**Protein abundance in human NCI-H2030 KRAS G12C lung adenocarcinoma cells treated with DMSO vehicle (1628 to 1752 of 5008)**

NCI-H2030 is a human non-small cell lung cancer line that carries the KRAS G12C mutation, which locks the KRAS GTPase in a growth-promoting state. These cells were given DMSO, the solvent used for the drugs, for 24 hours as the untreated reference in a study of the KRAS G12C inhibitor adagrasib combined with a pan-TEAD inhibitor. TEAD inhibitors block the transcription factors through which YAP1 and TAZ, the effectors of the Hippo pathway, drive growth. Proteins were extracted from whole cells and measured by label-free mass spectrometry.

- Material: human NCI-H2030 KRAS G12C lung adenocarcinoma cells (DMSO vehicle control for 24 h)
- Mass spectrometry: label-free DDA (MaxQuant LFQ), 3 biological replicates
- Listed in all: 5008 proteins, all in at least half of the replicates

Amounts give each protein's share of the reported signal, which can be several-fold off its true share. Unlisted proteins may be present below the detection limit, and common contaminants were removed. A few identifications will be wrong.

NHP2 (H/ACA ribonucleoprotein complex subunit 2): 100 ppm; SRSF11 (Serine/arginine-rich splicing factor 11): 100 ppm; PRKRA (Interferon-inducible double-stranded RNA-dependent protein kinase activator A): 99 ppm; EPB41L2 (Band 4.1-like protein 2): 99 ppm; CPSF3 (Cleavage and polyadenylation specificity factor subunit 3): 99 ppm; XPO7 (Exportin-7): 99 ppm; UBA3 (NEDD8-activating enzyme E1 catalytic subunit): 99 ppm; SCAMP4 (Secretory carrier-associated membrane protein 4): 99 ppm; DNAJC17 (DnaJ homolog subfamily C member 17): 99 ppm; CHCHD2/CHCHD2P9 (Coiled-coil-helix-coiled-coil-helix domain-containing protein 2): 99 ppm; GNAS (Guanine nucleotide-binding protein G(s) subunit alpha isoforms short): 99 ppm; DHX29 (ATP-dependent RNA helicase DHX29): 99 ppm; CCN2 (CCN family member 2): 99 ppm; EIF2B2 (Translation initiation factor eIF2B subunit beta): 99 ppm; SLC16A1 (Monocarboxylate transporter 1): 99 ppm.
LUC7L3 (Luc7-like protein 3): 99 ppm; NUP133 (Nuclear pore complex protein Nup133): 98 ppm; CAPZA2 (F-actin-capping protein subunit alpha-2): 98 ppm; APP (Amyloid-beta precursor protein): 98 ppm; SEC24D (Protein transport protein Sec24D): 98 ppm; TNPO3 (Transportin-3): 98 ppm; UFM1 (Ubiquitin-fold modifier 1): 98 ppm; LRRFIP1 (Leucine-rich repeat flightless-interacting protein 1): 98 ppm; PDCD5 (Programmed cell death protein 5): 98 ppm; TM9SF4 (Transmembrane 9 superfamily member 4): 98 ppm; HSPA4L (Heat shock 70 kDa protein 4L): 97 ppm; TNS3 (Tensin-3): 97 ppm; IQGAP3 (Ras GTPase-activating-like protein IQGAP3): 97 ppm; ZC3HAV1L (Zinc finger CCCH-type antiviral protein 1-like): 97 ppm; NRAS (GTPase NRas): 97 ppm.
COPS5 (COP9 signalosome complex subunit 5): 97 ppm; MTX2 (Metaxin-2): 97 ppm; PLRG1 (Pleiotropic regulator 1): 97 ppm; CPOX (Oxygen-dependent coproporphyrinogen-III oxidase, mitochondrial): 97 ppm; STAM2 (Signal transducing adapter molecule 2): 97 ppm; EIF2B4 (Translation initiation factor eIF2B subunit delta): 97 ppm; ENAH (Protein enabled homolog): 97 ppm; SPPL2A (Signal peptide peptidase-like 2A): 97 ppm; PRKCI (Protein kinase C iota type): 97 ppm; ERP44 (Endoplasmic reticulum resident protein 44): 97 ppm; THUMPD1 (THUMP domain-containing protein 1): 97 ppm; SFXN3 (Sideroflexin-3): 96 ppm; WDR5 (WD repeat-containing protein 5): 96 ppm; MAP1B (Microtubule-associated protein 1B): 96 ppm; DCTD (Deoxycytidylate deaminase): 96 ppm.
ATP5MK (ATP synthase F(0) complex subunit k, mitochondrial): 96 ppm; PTPN12 (Tyrosine-protein phosphatase non-receptor type 12): 96 ppm; IAH1 (Isoamyl acetate-hydrolyzing esterase 1 homolog): 96 ppm; EBNA1BP2 (Probable rRNA-processing protein EBP2): 96 ppm; HEXIM1 (Protein HEXIM1): 96 ppm; GNG5 (Guanine nucleotide-binding protein G(I)/G(S)/G(O) subunit gamma-5): 96 ppm; PPP1R7 (Protein phosphatase 1 regulatory subunit 7): 96 ppm; CMBL (Carboxymethylenebutenolidase homolog): 96 ppm; MBNL1 (Muscleblind-like protein 1): 96 ppm; DDX27 (Probable ATP-dependent RNA helicase DDX27): 96 ppm; SH3GL1 (Endophilin-A2): 96 ppm; DNMT1 (DNA (cytosine-5)-methyltransferase 1): 96 ppm; NUDCD1 (NudC domain-containing protein 1): 95 ppm; PUM3 (Pumilio homolog 3): 95 ppm; PPAN (Suppressor of SWI4 1 homolog): 95 ppm.
STAM (Signal transducing adapter molecule 1): 95 ppm; ATP6V1H (V-type proton ATPase subunit H): 95 ppm; RFC5 (Replication factor C subunit 5): 95 ppm; SELENOI (Ethanolaminephosphotransferase 1): 95 ppm; SARNP (SAP domain-containing ribonucleoprotein): 95 ppm; CPSF1 (Cleavage and polyadenylation specificity factor subunit 1): 95 ppm; SNX2 (Sorting nexin-2): 95 ppm; P4HA1 (Prolyl 4-hydroxylase subunit alpha-1): 95 ppm; COPS2 (COP9 signalosome complex subunit 2): 95 ppm; AP1S1 (AP-1 complex subunit sigma-1A): 95 ppm; UTP18 (U3 small nucleolar RNA-associated protein 18 homolog): 94 ppm; CFDP1 (Craniofacial development protein 1): 94 ppm; CLIP1 (CAP-Gly domain-containing linker protein 1): 94 ppm; RAD50 (DNA repair protein RAD50): 94 ppm; NDRG3 (Protein NDRG3): 94 ppm.
CDK5RAP3 (CDK5 regulatory subunit-associated protein 3): 94 ppm; SF3B6 (Splicing factor 3B subunit 6): 94 ppm; UBXN4 (UBX domain-containing protein 4): 94 ppm; PSMB8 (Proteasome subunit beta type-8): 94 ppm; NOL10 (Nucleolar protein 10): 94 ppm; COX6B1 (Cytochrome c oxidase subunit 6B1): 94 ppm; DUSP3 (Dual specificity protein phosphatase 3): 94 ppm; SDHC (Succinate dehydrogenase cytochrome b560 subunit, mitochondrial): 94 ppm; TPX2 (Targeting protein for Xklp2): 94 ppm; FTO (Alpha-ketoglutarate-dependent dioxygenase FTO): 94 ppm; ABHD10 (Palmitoyl-protein thioesterase ABHD10, mitochondrial): 94 ppm; DPY30 (Protein dpy-30 homolog): 94 ppm; ASL (Argininosuccinate lyase): 93 ppm; ASPSCR1 (Tether containing UBX domain for GLUT4): 93 ppm; SRRM1 (Serine/arginine repetitive matrix protein 1): 93 ppm.
NEGR1 (Neuronal growth regulator 1): 93 ppm; CCNH (Cyclin-H): 93 ppm; PTGES2 (Prostaglandin E synthase 2): 93 ppm; NIFK (MKI67 FHA domain-interacting nucleolar phosphoprotein): 93 ppm; SRC (Proto-oncogene tyrosine-protein kinase Src): 93 ppm; ILVBL (2-hydroxyacyl-CoA lyase 2): 93 ppm; NUP35 (Nucleoporin NUP35): 93 ppm; OXA1L (Mitochondrial inner membrane protein OXA1L): 93 ppm; RAB3D (Ras-related protein Rab-3D): 93 ppm; PYCR2 (Pyrroline-5-carboxylate reductase 2): 93 ppm; CAV2 (Caveolin-2): 92 ppm; SPAG9 (C-Jun-amino-terminal kinase-interacting protein 4): 92 ppm; UCK2 (Uridine-cytidine kinase 2): 92 ppm; MRPS35 (Small ribosomal subunit protein mS35): 92 ppm; PPCS (Phosphopantothenate--cysteine ligase): 92 ppm.
CHD8 (Chromodomain-helicase-DNA-binding protein 8): 92 ppm; TMEM167A (Protein kish-A): 92 ppm; QRICH1 (Transcriptional regulator QRICH1): 92 ppm; PPP4C (Serine/threonine-protein phosphatase 4 catalytic subunit): 92 ppm; TOR1AIP1 (Torsin-1A-interacting protein 1): 92 ppm; NOSIP (Nitric oxide synthase-interacting protein): 92 ppm; C11orf54 (Ester hydrolase C11orf54): 92 ppm; PEA15 (Astrocytic phosphoprotein PEA-15): 92 ppm; MCFD2 (Multiple coagulation factor deficiency protein 2): 92 ppm; PIN4 (Peptidyl-prolyl cis-trans isomerase NIMA-interacting 4): 92 ppm; SRP19 (Signal recognition particle 19 kDa protein): 91 ppm; WDR18 (WD repeat-containing protein 18): 91 ppm; NDUFB3 (NADH dehydrogenase [ubiquinone] 1 beta subcomplex subunit 3): 91 ppm; TMEM87A (Transmembrane protein 87A): 91 ppm; RPF2 (Ribosome production factor 2 homolog): 91 ppm.
MKI67 (Proliferation marker protein Ki-67): 91 ppm; CPNE2 (Copine-2): 91 ppm; NUDT4B/NUDT4 (Diphosphoinositol polyphosphate phosphohydrolase NUDT4B): 91 ppm; DDX42 (ATP-dependent RNA helicase DDX42): 91 ppm; ATP6V1C1 (V-type proton ATPase subunit C 1): 91 ppm.